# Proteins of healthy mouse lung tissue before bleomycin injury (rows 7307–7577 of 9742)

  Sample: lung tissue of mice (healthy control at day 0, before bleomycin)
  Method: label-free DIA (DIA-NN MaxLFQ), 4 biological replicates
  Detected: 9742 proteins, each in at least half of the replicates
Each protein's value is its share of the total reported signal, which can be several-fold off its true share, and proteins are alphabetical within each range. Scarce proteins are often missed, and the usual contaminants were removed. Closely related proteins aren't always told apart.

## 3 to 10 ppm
Ackr1 (Atypical chemokine receptor 1); Adam19 (Disintegrin and metalloproteinase domain-containing protein 19); Adcy2 (Adenylate cyclase type 2); Adcy3 (Adenylate cyclase type 3); Akip1 (A-kinase-interacting protein 1); Alas1 (5-aminolevulinate synthase, non-specific, mitochondrial); Alpl (Alkaline phosphatase, tissue-nonspecific isozyme); Als2 (Alsin); Ambra1 (Activating molecule in BECN1-regulated autophagy protein 1); Ap4b1 (AP-4 complex subunit beta-1); Apobec2 (C->U-editing enzyme APOBEC-2); Ar (Androgen receptor); Arhgap39 (Rho GTPase-activating protein 39); Arhgef25 (Rho guanine nucleotide exchange factor 25); Arl11 (ADP-ribosylation factor-like protein 11); Arl6 (ADP-ribosylation factor-like protein 6); B3galt6 (Beta-1,3-galactosyltransferase 6); Bbs5 (BBSome complex member BBS5); Bclaf3 (BCLAF1 and THRAP3 family member 3); Bicc1 (Protein bicaudal C homolog 1); Bmal1 (Basic helix-loop-helix ARNT-like protein 1); Brd9 (Bromodomain-containing protein 9); Bud13 (BUD13 homolog); C2cd3 (C2 domain-containing protein 3); Cacnb2 (Voltage-dependent L-type calcium channel subunit beta-2).
Card11 (Caspase recruitment domain-containing protein 11); Casp9 (Caspase-9); Cass4 (Cas scaffolding protein family member 4); Ccdc127 (Coiled-coil domain-containing protein 127); Ccdc8 (Coiled-coil domain-containing protein 8 homolog); Ccdc86 (Coiled-coil domain-containing protein 86); Ccnd2 (G1/S-specific cyclin-D2); Cdkal1 (Threonylcarbamoyladenosine tRNA methylthiotransferase); Cenpf (Centromere protein F); Cep112 (Centrosomal protein of 112 kDa); Cep120 (Centrosomal protein of 120 kDa); Cep20 (Centrosomal protein 20); Cep44 (Centrosomal protein of 44 kDa); Cep70 (Centrosomal protein of 70 kDa); Chrm2 (Muscarinic acetylcholine receptor M2); Chst14 (Carbohydrate sulfotransferase 14); Cibar2 (CBY1-interacting BAR domain-containing protein 2); Cnnm2 (Metal transporter CNNM2); Cntfr (Ciliary neurotrophic factor receptor subunit alpha); Cntrl (Centriolin); Coil (Coilin); Commd6 (COMM domain-containing protein 6); Coq4 (Ubiquinone biosynthesis protein COQ4 homolog, mitochondrial); Cox11 (Cytochrome c oxidase assembly protein COX11, mitochondrial); Cttnbp2 (Cortactin-binding protein 2).
Cuedc1 (CUE domain-containing protein 1); Custos (Protein CUSTOS); Dact3 (Dapper homolog 3); Dcaf5 (DDB1- and CUL4-associated factor 5); Dcdc2b (Doublecortin domain containing 2b); Dcun1d1 (DCN1-like protein 1); Ddx60 (DExD/H box helicase 60); Dennd1b (DENN domain-containing protein 1B); Dgcr8 (Microprocessor complex subunit DGCR8); Dhx40 (Probable ATP-dependent RNA helicase DHX40); Dimt1 (Dimethyladenosine transferase); Drosha (Ribonuclease 3); Dtx3 (Probable E3 ubiquitin-protein ligase DTX3); Dxo (Decapping and exoribonuclease protein); Eapp (E2F-associated phosphoprotein); Ebag9 (Receptor-binding cancer antigen expressed on SiSo cells); Ecm2 (Extracellular matrix protein 2); Eif2ak3 (Eukaryotic translation initiation factor 2-alpha kinase 3); Elf2 (ETS-related transcription factor Elf-2); Elp5 (Elongator complex protein 5); Emilin2 (EMILIN-2); Epha4 (Ephrin type-A receptor 4); Ercc2 (General transcription and DNA repair factor IIH helicase subunit XPD); Exd2 (Exonuclease 3'-5' domain-containing protein 2); Eya3 (Protein phosphatase EYA3).
Ezh1 (Histone-lysine N-methyltransferase EZH1); Fam171a2 (Protein FAM171A2); Fam185a (Protein FAM185A); Fam193a (Protein FAM193A); Fbxo10 (F-box only protein 10); Fbxo28 (F-box only protein 28); Fbxw9 (F-box and WD-40 domain protein 9); Fcgr4 (Low affinity immunoglobulin gamma Fc region receptor III-A); Fgf8 (Fibroblast growth factor 8); Fndc1 (Fibronectin type III domain containing 1); Frem1 (FRAS1-related extracellular matrix protein 1); Galnt12 (Polypeptide N-acetylgalactosaminyltransferase 12); Gatb (Glutamyl-tRNA(Gln) amidotransferase subunit B, mitochondrial); Gfra2 (GDNF family receptor alpha-2); Gm11992 (Uncharacterized protein C7orf57 homolog); Gm56451 (Predicted gene, 56451); Gnptab (N-acetylglucosamine-1-phosphotransferase subunits alpha/beta); Gpat3 (Glycerol-3-phosphate acyltransferase 3); Gpatch1 (G patch domain-containing protein 1); Gpc6 (Glypican-6); Gpr107 (Protein GPR107); Gtpbp3 (5-taurinomethyluridine-[tRNA] synthase subunit GTPB3, mitochondrial); Gvin3 (Interferon-induced very large GTPase 1); Hic1 (Hypermethylated in cancer 1 protein); Hmg20a (High mobility group protein 20A).
Hook2 (Protein Hook homolog 2); Idnk (Probable gluconokinase); Ido1 (Indoleamine 2,3-dioxygenase 1); Ids (Iduronate 2-sulfatase); Ifnar1 (Interferon alpha/beta receptor 1); Ift70b (Intraflagellar transport protein 70B); Igsf3 (Immunoglobulin superfamily member 3); Ikzf3 (Zinc finger protein Aiolos); Ikzf5 (Zinc finger protein Pegasus); Kat2a (Histone acetyltransferase KAT2A); Kat6a (Histone acetyltransferase KAT6A); Kdf1 (Keratinocyte differentiation factor 1); Kdm1b (Lysine-specific histone demethylase 1B); Klhl11 (Kelch-like protein 11); Klhl5 (MKIAA4221 protein); Loxl2 (Lysyl oxidase homolog 2); Loxl3 (Lysyl oxidase homolog 3); Mafk (Transcription factor MafK); Megf8 (Multiple epidermal growth factor-like domains protein 8); Mfsd1 (Lysosomal dipeptide transporter MFSD1); Mid2 (Probable E3 ubiquitin-protein ligase MID2); Mks1 (Tectonic-like complex member MKS1); Mrpl11 (Large ribosomal subunit protein uL11m); Mrpl21 (Large ribosomal subunit protein bL21m); Mrpl46 (Large ribosomal subunit protein mL46).
Mrpl50 (Large ribosomal subunit protein mL50); Mrps11 (Small ribosomal subunit protein uS11m); Mtmr14 (Phosphatidylinositol-3,5-bisphosphate 3-phosphatase MTMR14); Mttp (Microsomal triglyceride transfer protein large subunit); Mypn (Myopalladin); Naip2 (Baculoviral IAP repeat-containing protein 1b); Nars2 (Asparaginyl-tRNA synthetase); Nat9 (Alpha/beta-tubulin-N-acetyltransferase 9); Nek6 (Serine/threonine-protein kinase Nek6); Nkrf (NF-kappa-B-repressing factor); Noc4l (Nucleolar complex protein 4 homolog); Nthl1 (Endonuclease III-like protein 1); Olfml2a (Olfactomedin-like protein 2A); Osbpl7 (Oxysterol-binding protein); Otulinl (Inactive ubiquitin thioesterase OTULINL); P3h4 (Endoplasmic reticulum protein SC65); Pamr1 (Inactive serine protease PAMR1); Paxx (Protein PAXX); Pcdhga6 (Protocadherin gamma A6); Per2 (Period circadian protein homolog 2); Pfdn6 (Prefoldin subunit 6); Pheta1 (Sesquipedalian-1); Phf21a (PHD finger protein 21A); Plaat3 (Phospholipase A and acyltransferase 3); Plcb2 (1-phosphatidylinositol 4,5-bisphosphate phosphodiesterase beta-2).
Plcd3 (1-phosphatidylinositol 4,5-bisphosphate phosphodiesterase delta-3); Plk2 (Serine/threonine-protein kinase PLK2); Pllp (Plasmolipin); Polk (DNA polymerase kappa); Polr1f (DNA-directed RNA polymerase I subunit RPA43); Ppp1r3a (Protein phosphatase 1 regulatory subunit 3A); Pptc7 (Protein phosphatase PTC7 homolog); Prag1 (Inactive tyrosine-protein kinase PRAG1); Prkar1b (cAMP-dependent protein kinase type I-beta regulatory subunit); Prkcq (Protein kinase C theta type); Prkx (cAMP-dependent protein kinase catalytic subunit PRKX); Prr12 (Proline-rich protein 12); Prrt4 (Proline-rich transmembrane protein 4); Prss23 (Serine protease 23); Prss8 (Prostasin); Ptcd2 (Pentatricopeptide repeat-containing protein 2, mitochondrial); Ptgs2 (Prostaglandin G/H synthase 2); Ptpn7 (Tyrosine-protein phosphatase non-receptor type 7); Ptrhd1 (Putative peptidyl-tRNA hydrolase PTRHD1); Q8K039 (Uncharacterized protein KIAA1143 homolog); Q8K1F2 (Anti-VIPase light chain variable region); Q920E7 (Pterin-mimicking anti-idiotope heavy chain variable region); Qpctl (Glutaminyl-peptide cyclotransferase-like protein); R3hdm1 (R3hdm1 protein); Rac3 (Ras-related C3 botulinum toxin substrate 3).
Ralgps2 (Ras-specific guanine nucleotide-releasing factor RalGPS2); Rassf1 (Ras association domain-containing protein 1); Rbm42 (RNA-binding protein 42); Rbm45 (RNA-binding protein 45); Rbp2 (Retinol-binding protein 2); Rc3h1 (Roquin-1); Rfx2 (DNA-binding protein RFX2); Rgl3 (Ral guanine nucleotide dissociation stimulator-like 3); Rgs3 (Regulator of G-protein signaling 3); Rhoq (Rho-related GTP-binding protein RhoQ); Rhpn2 (Rhophilin-2); Ric8b (Chaperone Ric-8B); Rpap1 (RNA polymerase II-associated protein 1); Rpp38 (Ribonuclease P protein subunit p38); Rps6kb1 (Ribosomal protein S6 kinase beta-1); Rrs1 (Ribosome biogenesis regulatory protein homolog); Rxra (Retinoic acid receptor RXR-alpha); Rxylt1 (Ribitol-5-phosphate xylosyltransferase 1); Sdc3 (Syndecan-3); Sdhaf4 (Succinate dehydrogenase assembly factor 4, mitochondrial); Selenof (Selenoprotein F); Sema4c (Semaphorin-4C); Sema6a (Semaphorin-6A); Serpina7 (Thyroxine-binding globulin); Serpine1 (Plasminogen activator inhibitor 1).
Setx (Probable helicase senataxin); Sh3bp2 (SH3 domain-binding protein 2); Sh3rf1 (E3 ubiquitin-protein ligase SH3RF1); Sh3rf2 (E3 ubiquitin-protein ligase SH3RF2); Shb (SH2 domain-containing adapter protein B); Shkbp1 (SH3KBP1-binding protein 1); Siah1a (E3 ubiquitin-protein ligase SIAH1A); Slc24a4 (Sodium/potassium/calcium exchanger 4); Slc25a29 (Mitochondrial basic amino acids transporter); Slc25a44 (Solute carrier family 25 member 44); Slc4a4 (Electrogenic sodium bicarbonate cotransporter 1); Slc9a9 (Sodium/hydrogen exchanger 9); Smdt1 (Essential MCU regulator, mitochondrial); Smim26 (Gene model 561, (NCBI)); Smpd1 (Sphingomyelin phosphodiesterase); Spag16 (Sperm-associated antigen 16 protein); Srek1 (Splicing regulatory glutamine/lysine-rich protein 1); Srpx (Sushi-repeat-containing protein SRPX); Ssr3 (Translocon-associated protein subunit gamma); Stap2 (Signal-transducing adaptor protein 2); Sybu (Syntabulin); Taf9 (Transcription initiation factor TFIID subunit 9); Tbp (TATA-box-binding protein); Tbx1 (T-box transcription factor TBX1); Tcf21 (Transcription factor 21).
Tdp1 (Tyrosyl-DNA phosphodiesterase 1); Tgfb2 (Transforming growth factor beta-2 proprotein); Timm29 (Mitochondrial import inner membrane translocase subunit Tim29); Tm6sf1 (Transmembrane 6 superfamily member 1); Tmem102 (Transmembrane protein 102); Tmem129 (E3 ubiquitin-protein ligase TM129); Tmem143 (Transmembrane protein 143); Tmem192 (Transmembrane protein 192); Tmem208 (Transmembrane protein 208); Tnrc6a (Trinucleotide repeat-containing gene 6A protein); Tp53rkb (EKC/KEOPS complex subunit Tp53rkb); Trdn (Triadin); Trip4 (Activating signal cointegrator 1); Tsc1 (Hamartin); Ttc9 (Tetratricopeptide repeat protein 9A); Ttf1 (Transcription termination factor 1); Ttf2 (Transcription termination factor 2); Tubgcp5 (Gamma-tubulin complex component 5); Ube2f (NEDD8-conjugating enzyme UBE2F); Ubn2 (Ubinuclein-2); Ubxn11 (UBX domain-containing protein 11); Uck2 (Uridine-cytidine kinase 2); Ucp2 (Dicarboxylate carrier UCP2); Urgcp (Up-regulator of cell proliferation); Usp11 (Ubiquitin carboxyl-terminal hydrolase 11).
Usp43 (Ubiquitin carboxyl-terminal hydrolase 43); Uxs1 (UDP-glucuronic acid decarboxylase 1); Vangl2 (Vang-like protein 2); Vps37b (Vacuolar protein sorting-associated protein 37B); Vstm4 (V-set and transmembrane domain-containing protein 4); Wdhd1 (WD repeat and HMG-box DNA-binding protein 1); Wdr59 (GATOR2 complex protein WDR59); Wdr76 (WD repeat-containing protein 76); Wdr90 (WD repeat-containing protein 90); Wdtc1 (WD and tetratricopeptide repeats protein 1); Yeats2 (YEATS domain-containing protein 2); Yeats4 (YEATS domain-containing protein 4); Ythdf2 (YTH domain-containing family protein 2); Zfhx3 (Zinc finger homeobox protein 3); Zfp217 (Zinc finger protein 217); Zkscan3 (Zinc finger protein with KRAB and SCAN domains 3); Znf366 (Zinc finger protein 366); Znf608 (Zinc finger protein 608); Znf668 (Zinc finger protein 668); Znf830 (Zinc finger protein 830); Zng1 (Zinc-regulated GTPase metalloprotein activator 1).